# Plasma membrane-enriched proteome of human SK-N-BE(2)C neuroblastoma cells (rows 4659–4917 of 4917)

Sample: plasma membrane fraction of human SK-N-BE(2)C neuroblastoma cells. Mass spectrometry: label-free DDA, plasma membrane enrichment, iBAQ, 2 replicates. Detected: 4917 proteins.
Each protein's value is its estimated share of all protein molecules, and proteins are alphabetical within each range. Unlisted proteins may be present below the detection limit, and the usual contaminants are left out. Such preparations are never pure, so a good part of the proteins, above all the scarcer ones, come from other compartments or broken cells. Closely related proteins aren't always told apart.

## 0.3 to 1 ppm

| gene | name | annotated in |
| --- | --- | --- |
| ABCB8 | Mitochondrial potassium channel ATP-binding subunit | mitochondrion |
| ACAD10 | Acyl-CoA dehydrogenase family member 10 |  |
| ADGRA2 | Adhesion G protein-coupled receptor A2 | cell membrane and cell projection |
| ADGRG1 | Adhesion G-protein coupled receptor G1 | cell membrane and secreted |
| ADGRL3 | Adhesion G protein-coupled receptor L3 | cell membrane and postsynaptic cell membrane |
| AFG2A | ATPase family gene 2 protein homolog A | cytoplasm and mitochondrion |
| AFTPH | Aftiphilin | cytoplasm and perinuclear region |
| AGRN | Agrin | secreted and extracellular space |
| AGTPBP1 | Cytosolic carboxypeptidase 1 | cytoplasm and cytosol |
| AHCTF1 | Protein ELYS | cytoplasm and nucleus |
| AKAP9 | A-kinase anchor protein 9 | Golgi and cytoplasm |
| ANAPC1 | Anaphase-promoting complex subunit 1 |  |
| ANAPC4 | Anaphase-promoting complex subunit 4 | nucleus |
| ANKRD17 | Ankyrin repeat domain-containing protein 17 | cytoplasm and nucleus |
| ANKRD28 | Serine/threonine-protein phosphatase 6 regulatory ankyrin repeat subunit A | nucleus and nucleoplasm |
| ANKRD50 | Ankyrin repeat domain-containing protein 50 | endosome |
| ANKS1A | Ankyrin repeat and SAM domain-containing protein 1A | cytoplasm and cell projection |
| AQR | RNA helicase aquarius | nucleus and nucleoplasm |
| ARHGEF1 | Rho guanine nucleotide exchange factor 1 | cytoplasm and membrane |
| ARHGEF28 | Rho guanine nucleotide exchange factor 28 | cytoplasm and cell membrane |
| ASAP2 | Arf-GAP with SH3 domain, ANK repeat and PH domain-containing protein 2 | cytoplasm and Golgi |
| ATAD2 | ATPase family AAA domain-containing protein 2 | nucleus |
| ATM | Serine-protein kinase ATM | nucleus and cytoplasmic vesicle |
| ATR | Serine/threonine-protein kinase ATR | nucleus and chromosome |
| ATXN2 | Ataxin-2 | cytoplasm |
| BMP2K | BMP-2-inducible protein kinase | nucleus |
| BRSK1 | Serine/threonine-protein kinase BRSK1 | cytoplasm and nucleus |
| CAND2 | Cullin-associated NEDD8-dissociated protein 2 | nucleus |
| CAPN15 | Calpain-15 |  |
| CCP110 | Centriolar coiled-coil protein of 110 kDa | cytoplasm and cytoskeleton |
| CDON | Cell adhesion molecule-related/down-regulated by oncogenes | cell membrane |
| CDV3 | Protein CDV3 homolog | cytoplasm |
| CELSR3 | Cadherin EGF LAG seven-pass G-type receptor 3 | cell membrane |
| CEP131 | Centrosomal protein of 131 kDa | cytoplasm and cytoskeleton |
| CEP89 | Centrosomal protein of 89 kDa | cytoplasm and cytosol |
| CHD1L | Chromodomain-helicase-DNA-binding protein 1-like | nucleus and chromosome |
| CILP2 | Cartilage intermediate layer protein 2 | secreted and extracellular space |
| CLK4 | Dual specificity protein kinase CLK4 | nucleus |
| CNOT10 | CCR4-NOT transcription complex subunit 10 | cytoplasm and nucleus |
| CPSF3 | Cleavage and polyadenylation specificity factor subunit 3 | nucleus |
| CRNKL1 | Crooked neck-like protein 1 | nucleus |
| CSTF3 | Cleavage stimulation factor subunit 3 | nucleus |
| CWC22 | Pre-mRNA-splicing factor CWC22 homolog | nucleus |
| DDX31 | ATP-dependent DNA helicase DDX31 | nucleus and nucleolus |
| DDX41 | Probable ATP-dependent RNA helicase DDX41 | nucleus and cytoplasm |
| DEPDC1B | DEP domain-containing protein 1B |  |
| DHX37 | Probable ATP-dependent RNA helicase DHX37 | nucleus and nucleolus |
| DHX40 | Probable ATP-dependent RNA helicase DHX40 |  |
| DIAPH3 | Protein diaphanous homolog 3 | cytoplasm and nucleus |
| DIP2C | Disco-interacting protein 2 homolog C |  |
| DIS3L2 | DIS3-like exonuclease 2 | cytoplasm and p-body |
| DLG5 | Disks large homolog 5 | cell junction and cell membrane |
| DMXL2 | DmX-like protein 2 | cytoplasmic vesicle and secretory vesicle |
| DNAH11 | Dynein axonemal heavy chain 11 | cytoplasm and cytoskeleton |
| DNM1 | Dynamin-1 | cell membrane and membrane |
| DOCK8 | Dedicator of cytokinesis protein 8 | cytoplasm and cell membrane |
| DPH1 | 2-(3-amino-3-carboxypropyl)histidine synthase subunit 1 | nucleus and cytoplasm |
| DPH2 | 2-(3-amino-3-carboxypropyl)histidine synthase subunit 2 |  |
| DPP9 | Dipeptidyl peptidase 9 | cytoplasm and cytosol |
| DVL1/DVL1P1 | Segment polarity protein dishevelled homolog DVL-1 | cell membrane and cytoplasm |
| EIF2D | Eukaryotic translation initiation factor 2D | cytoplasm |
| EIF4G3 | Eukaryotic translation initiation factor 4 gamma 3 |  |
| ELAC2 | Zinc phosphodiesterase ELAC protein 2 | mitochondrion and nucleus |
| ELOA | Elongin-A | nucleus |
| EMB | Embigin | cell membrane and synapse |
| EML3 | Echinoderm microtubule-associated protein-like 3 | cytoplasm and cytoskeleton |
| EP300 | Histone acetyltransferase p300 | cytoplasm and nucleus |
| EPG5 | Ectopic P granules protein 5 homolog | cytoplasm and perinuclear region |
| ERCC6L | DNA excision repair protein ERCC-6-like | chromosome and centromere |
| ESF1 | ESF1 homolog | nucleus and nucleolus |
| FANCI | Fanconi anemia group I protein | nucleus and cytoplasm |
| FHIP2B | FHF complex subunit HOOK-interacting protein 2B |  |
| FIRRM | FIGNL1-interacting regulator of recombination and mitosis | chromosome and centromere |
| FUCA1 | Tissue alpha-L-fucosidase | lysosome |
| GNB1L | Guanine nucleotide-binding protein subunit beta-like protein 1 | cytoplasm and nucleus |
| GNE | Bifunctional UDP-N-acetylglucosamine 2-epimerase/N-acetylmannosamine kinase | cytoplasm and cytosol |
| GSTCD | Glutathione S-transferase C-terminal domain-containing protein | cytoplasm |
| GTPBP2 | GTP-binding protein 2 |  |
| HCFC1 | Host cell factor 1 | cytoplasm and nucleus |
| HERC2 | E3 ubiquitin-protein ligase HERC2 | cytoplasm and cytoskeleton |
| INPP4A | Inositol polyphosphate-4-phosphatase type I A | early endosome membrane and recycling endosome membrane |
| INTS5 | Integrator complex subunit 5 | nucleus and cytoplasm |
| ITSN1 | Intersectin-1 | endomembrane system and synapse |
| KDM3B | Lysine-specific demethylase 3B | nucleus |
| KIF18B | Kinesin-like protein KIF18B | nucleus and cytoplasm |
| KIF22 | Kinesin-like protein KIF22 | nucleus and cytoplasm |
| LAMA4 | Laminin subunit alpha-4 | secreted and extracellular space |
| LRBA | Lipopolysaccharide-responsive and beige-like anchor protein | cell membrane and endoplasmic reticulum |
| LRP4 | Low-density lipoprotein receptor-related protein 4 | cell membrane |
| LRWD1 | Leucine-rich repeat and WD repeat-containing protein 1 | nucleus and chromosome |
| MAP3K1 | Mitogen-activated protein kinase kinase kinase 1 |  |
| MARS2 | Methionine--tRNA ligase, mitochondrial | mitochondrion |
| MED15 | Mediator of RNA polymerase II transcription subunit 15 | cytoplasm and nucleus |
| MED23 | Mediator of RNA polymerase II transcription subunit 23 | nucleus |
| MICAL1 | [F-actin]-monooxygenase MICAL1 | cytoplasm and cytoskeleton |
| MICU3 | Calcium uptake protein 3, mitochondrial | mitochondrion |
| MINK1 | Misshapen-like kinase 1 | cytoplasm and postsynaptic density |
| MKLN1 | Muskelin | cytoplasm and cytosol |
| MVB12B | Multivesicular body subunit 12B | endosome and late endosome membrane |
| MYO9B | Unconventional myosin-IXb | cytoplasm and cell cortex |
| N4BP1 | NEDD4-binding protein 1 | cytoplasm and cytosol |
| NAALAD2 | N-acetylated-alpha-linked acidic dipeptidase 2 | cell membrane |
| NBEAL2 | Neurobeachin-like protein 2 | endoplasmic reticulum |
| NF1 | Neurofibromin | nucleus and nucleolus |
| NIPBL | Nipped-B-like protein | nucleus and chromosome |
| NKRF | NF-kappa-B-repressing factor | nucleus and nucleolus |
| NLRX1 | NLR family member X1 | mitochondrion |
| NOM1 | Nucleolar MIF4G domain-containing protein 1 | nucleus and nucleolus |
| NSMAF | Protein FAN |  |
| NSMCE4A | Non-structural maintenance of chromosomes element 4 homolog A | nucleus and chromosome |
| NUP153 | Nuclear pore complex protein Nup153 | nucleus and nuclear pore complex |
| NVL | Nuclear valosin-containing protein-like | nucleus and nucleoplasm |
| OSBPL1A | Oxysterol-binding protein-related protein 1 | late endosome |
| OSBPL5 | Oxysterol-binding protein-related protein 5 | endoplasmic reticulum |
| PANK4 | 4'-phosphopantetheine phosphatase | cytoplasm |
| PARG | Poly(ADP-ribose) glycohydrolase | nucleus and cytoplasm |
| PATL1 | Protein PAT1 homolog 1 | cytoplasm and p-body |
| PCF11 | Pre-mRNA cleavage complex 2 protein Pcf11 | nucleus |
| PCNX1 | Pecanex-like protein 1 | membrane |
| PEX1 | Peroxisomal ATPase PEX1 | cytoplasm and cytosol |
| PHIP | PH-interacting protein | nucleus |
| PIAS1 | E3 SUMO-protein ligase PIAS1 | nucleus and pml body |
| PKN2 | Serine/threonine-protein kinase N2 | cytoplasm and nucleus |
| PNMA1 | Paraneoplastic antigen Ma1 | nucleus and nucleolus |
| POLR1A | DNA-directed RNA polymerase I subunit RPA1 | nucleus and nucleolus |
| POM121C | Nuclear envelope pore membrane protein POM 121C | nucleus and nuclear pore complex |
| PPID | Peptidyl-prolyl cis-trans isomerase D | cytoplasm and nucleus |
| PRKD1 | Serine/threonine-protein kinase D1 | cytoplasm and cell membrane |
| PRORP | Mitochondrial ribonuclease P catalytic subunit | mitochondrion |
| PRUNE2 | Protein prune homolog 2 | cytoplasm |
| PTPN23 | Tyrosine-protein phosphatase non-receptor type 23 | nucleus and cytoplasm |
| PTPN9 | Tyrosine-protein phosphatase non-receptor type 9 | cytoplasm |
| RABEP1 | Rab GTPase-binding effector protein 1 | cytoplasm and early endosome |
| RALGAPA1 | Ral GTPase-activating protein subunit alpha-1 | cytoplasm and nucleus |
| RASA1 | Ras GTPase-activating protein 1 | cytoplasm |
| RBBP5 | Retinoblastoma-binding protein 5 | nucleus |
| RBM12B | RNA-binding protein 12B |  |
| RGS12 | Regulator of G-protein signaling 12 | nucleus and cytoplasm |
| RIF1 | Telomere-associated protein RIF1 | nucleus and chromosome |
| RNF19A | E3 ubiquitin-protein ligase RNF19A | membrane and cytoplasm |
| RPRD2 | Regulation of nuclear pre-mRNA domain-containing protein 2 |  |
| RSF1 | Remodeling and spacing factor 1 | nucleus |
| SACS | Sacsin | cytoplasm |
| SASS6 | Spindle assembly abnormal protein 6 homolog | cytoplasm and cytoskeleton |
| SCYL3 | Protein-associating with the carboxyl-terminal domain of ezrin | cytoplasm and Golgi |
| SETD3 | Actin-histidine N-methyltransferase | cytoplasm and nucleus |
| SLTM | SAFB-like transcription modulator | nucleus |
| SNX14 | Sorting nexin-14 | lysosome and late endosome membrane |
| SNX25 | Sorting nexin-25 | endosome membrane |
| SOS1 | Son of sevenless homolog 1 |  |
| SPAG5 | Sperm-associated antigen 5 | cytoplasm and cytoskeleton |
| SPAST | Spastin | membrane and endoplasmic reticulum |
| SRBD1 | S1 RNA-binding domain-containing protein 1 |  |
| SREBF2 | Sterol regulatory element-binding protein 2 | endoplasmic reticulum and Golgi |
| SRGAP3 | SLIT-ROBO Rho GTPase-activating protein 3 |  |
| SYNE2 | Nesprin-2 | nucleus and sarcoplasmic reticulum membrane |
| SZT2 | KICSTOR complex protein SZT2 | lysosome and peroxisome |
| TACC2 | Transforming acidic coiled-coil-containing protein 2 | cytoplasm and nucleus |
| TARS3 | Threonine--tRNA ligase 2, cytoplasmic | cytoplasm and nucleus |
| TCTN3 | Tectonic-3 | membrane |
| THUMPD3 | tRNA (guanine(6)-N(2))-methyltransferase THUMP3 | cytoplasm |
| TIMELESS | Protein timeless homolog | nucleus and chromosome |
| TPGS1 | Tubulin polyglutamylase complex subunit 1 | cytoplasm and cytoskeleton |
| TRIM29 | Tripartite motif-containing protein 29 | cytoplasm and lysosome |
| TRRAP | Transformation/transcription domain-associated protein | nucleus |
| TSPYL5 | Testis-specific Y-encoded-like protein 5 |  |
| TTC21B | Tetratricopeptide repeat protein 21B | cytoplasm and cytoskeleton |
| TTC28 | Tetratricopeptide repeat protein 28 | cytoplasm and cytoskeleton |
| TTC39C | Tetratricopeptide repeat protein 39C |  |
| TTI2 | TELO2-interacting protein 2 |  |
| TUBGCP6 | Gamma-tubulin complex component 6 | cytoplasm and cytoskeleton |
| TXLNG | Gamma-taxilin | nucleus and cytoplasm |
| UBE4B | Ubiquitin conjugation factor E4 B | cytoplasm and nucleus |
| UBR1 | E3 ubiquitin-protein ligase UBR1 | cytoplasm and cytosol |
| UBR5 | E3 ubiquitin-protein ligase UBR5 | nucleus and cytoplasm |
| UNC13B | Protein unc-13 homolog B | cytoplasm and membrane |
| USP20 | Ubiquitin carboxyl-terminal hydrolase 20 | cytoplasm and endoplasmic reticulum |
| VIRMA | Protein virilizer homolog | nucleus and nucleoplasm |
| VPS33B | Vacuolar protein sorting-associated protein 33B | late endosome membrane and lysosome |
| VPS53 | Vacuolar protein sorting-associated protein 53 homolog | Golgi and endosome membrane |
| VPS8 | Vacuolar protein sorting-associated protein 8 homolog | early endosome |
| WDR35 | WD repeat-containing protein 35 | cytoplasm and cytoskeleton |
| WNK1 | Serine/threonine-protein kinase WNK1 | cytoplasm and nucleus |
| XAB2 | Pre-mRNA-splicing factor SYF1 | nucleus |
| ZFYVE16 | Zinc finger FYVE domain-containing protein 16 | cytoplasm and early endosome membrane |
| ZNF622 | Cytoplasmic 60S subunit biogenesis factor ZNF622 | cytoplasm and nucleus |
| ZNRF2 | E3 ubiquitin-protein ligase ZNRF2 | endosome membrane and lysosome |

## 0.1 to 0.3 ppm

| gene | name | annotated in |
| --- | --- | --- |
| ABCA5 | Cholesterol transporter ABCA5 | Golgi and lysosome |
| ANGEL2 | Protein angel homolog 2 |  |
| APAF1 | Apoptotic protease-activating factor 1 | cytoplasm |
| ARHGEF17 | Rho guanine nucleotide exchange factor 17 |  |
| ARID2 | AT-rich interactive domain-containing protein 2 | nucleus |
| ASPM | Abnormal spindle-like microcephaly-associated protein | cytoplasm and cytoskeleton |
| BAZ1A | Bromodomain adjacent to zinc finger domain protein 1A | nucleus |
| BAZ2A | Bromodomain adjacent to zinc finger domain protein 2A | nucleus and nucleolus |
| BTAF1 | TATA-binding protein-associated factor 172 | nucleus |
| CADPS | Calcium-dependent secretion activator 1 | synapse and cytoplasmic vesicle |
| CBLB | E3 ubiquitin-protein ligase CBL-B | cytoplasm |
| CDAN1 | Codanin-1 | cytoplasm and nucleus |
| CDK5RAP2 | CDK5 regulatory subunit-associated protein 2 | cytoplasm and cytoskeleton |
| CENPE | Centromere-associated protein E | chromosome and centromere |
| COL6A3 | Collagen alpha-3(VI) chain | secreted and extracellular space |
| DDX23 | Probable ATP-dependent RNA helicase DDX23 | nucleus and chromosome |
| DIDO1 | Death-inducer obliterator 1 | cytoplasm and nucleus |
| DOCK11 | Dedicator of cytokinesis protein 11 |  |
| ERN1 | Serine/threonine-protein kinase/endoribonuclease IRE1 | endoplasmic reticulum |
| FAT4 | Protocadherin Fat 4 | membrane |
| FERMT3 | Fermitin family homolog 3 | cell projection and podosome |
| FOCAD | Focadhesin | cell junction and focal adhesion |
| FRMD4A | FERM domain-containing protein 4A | cytoplasm and cytoskeleton |
| FRY | Protein furry homolog | cytoplasm and cytoskeleton |
| GCC2 | GRIP and coiled-coil domain-containing protein 2 | cytoplasm and Golgi |
| GNPTAB | N-acetylglucosamine-1-phosphotransferase subunits alpha/beta | Golgi |
| HECTD4 | Probable E3 ubiquitin-protein ligase HECTD4 | membrane |
| HECW2 | E3 ubiquitin-protein ligase HECW2 | cytoplasm and cytoskeleton |
| HIP1R | Huntingtin-interacting protein 1-related protein | cytoplasm and perinuclear region |
| IFT122 | Intraflagellar transport protein 122 homolog | cell projection and cilium |
| KANK2 | KN motif and ankyrin repeat domain-containing protein 2 | cytoplasm and mitochondrion |
| KIAA1671 | Uncharacterized protein KIAA1671 |  |
| KIF15 | Kinesin-like protein KIF15 | cytoplasm and cytoskeleton |
| MAP3K7 | Mitogen-activated protein kinase kinase kinase 7 | cytoplasm and cell membrane |
| MICAL3 | [F-actin]-monooxygenase MICAL3 | cytoplasm and cell cortex |
| PBRM1 | Protein polybromo-1 | nucleus |
| PCNX3 | Pecanex-like protein 3 | membrane |
| POLA1 | DNA polymerase alpha catalytic subunit | nucleus and cytoplasm |
| PPIP5K1 | Inositol hexakisphosphate and diphosphoinositol-pentakisphosphate kinase 1 | cytoplasm and cytosol |
| PSME4 | Proteasome activator complex subunit 4 | cytoplasm and cytosol |
| PTPN13 | Tyrosine-protein phosphatase non-receptor type 13 | cytoplasm and cytoskeleton |
| RAI1 | Retinoic acid-induced protein 1 | cytoplasm and nucleus |
| RAPGEF6 | Rap guanine nucleotide exchange factor 6 | cytoplasm and cell membrane |
| ROCK1 | Rho-associated protein kinase 1 | cytoplasm and cytoskeleton |
| SLC25A35 | Solute carrier family 25 member 35 | mitochondrion |
| SMCHD1 | Structural maintenance of chromosomes flexible hinge domain-containing protein 1 | chromosome |
| SMG1 | Serine/threonine-protein kinase SMG1 | nucleus and cytoplasm |
| TANC1 | Protein TANC1 | postsynaptic density |
| TBCK | TBC domain-containing protein kinase-like protein | cytoplasm and cytoskeleton |
| TENM2 | Teneurin-2 | cell membrane and presynaptic cell membrane |
| TRAF5 | TNF receptor-associated factor 5 | cytoplasm and cytosol |
| ULK1 | Serine/threonine-protein kinase ULK1 | cytoplasm and cytosol |
| UNC79 | Protein unc-79 homolog | cell membrane |
| USP32 | Ubiquitin carboxyl-terminal hydrolase 32 | Golgi |
| USP9Y | Ubiquitin carboxyl-terminal hydrolase 9Y |  |
| VCAM1 | Vascular cell adhesion protein 1 | cell membrane and secreted |
| VPS13B | Intermembrane lipid transfer protein VPS13B | recycling endosome membrane and cytoplasmic vesicle |
| WDR7 | WD repeat-containing protein 7 |  |
| XRN1 | 5'-3' exoribonuclease 1 | cytoplasm |
| ZYG11B | Protein zyg-11 homolog B | cytoplasm |

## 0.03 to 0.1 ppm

| symbol | protein name | annotated in |
| --- | --- | --- |
| ARID1B | AT-rich interactive domain-containing protein 1B | nucleus |
| DAPK1 | Death-associated protein kinase 1 | cytoplasm and cytoskeleton |
| DOP1A | Protein DOP1A | Golgi |
| INTS1 | Integrator complex subunit 1 | nucleus |
| INTS8 | Integrator complex subunit 8 | nucleus and chromosome |
| LRP1B | Low-density lipoprotein receptor-related protein 1B | membrane |
| MARF1 | Meiosis regulator and mRNA stability factor 1 | peroxisome |
| MGA | MAX gene-associated protein | nucleus |
| SPG11 | Spatacsin | cytoplasm and cytosol |
| TTN | Titin | cytoplasm and nucleus |

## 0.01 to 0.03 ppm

| gene name | protein | annotated in |
| --- | --- | --- |
| HERC1 | Probable E3 ubiquitin-protein ligase HERC1 | membrane and cytoplasm |
| MTCL1 | Microtubule cross-linking factor 1 | lateral cell membrane and apical cell membrane |